**ABI3BP ABI family member 3 binding protein in Canis lupus [A0A5F4DC50]**

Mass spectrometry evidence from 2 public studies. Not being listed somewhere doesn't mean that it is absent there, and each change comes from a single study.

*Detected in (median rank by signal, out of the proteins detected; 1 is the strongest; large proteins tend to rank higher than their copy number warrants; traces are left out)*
mammary tumor [#400 of 2000 (1 study)]

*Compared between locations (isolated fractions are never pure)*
SEC fraction 3 (EV-enriched) vs intact CSF, in pooled cerebrospinal fluid from dogs: 16x higher (n=3)
SEC fraction 3 vs SEC fraction 5, in pooled cerebrospinal fluid from dogs: 3.1x higher (n=3)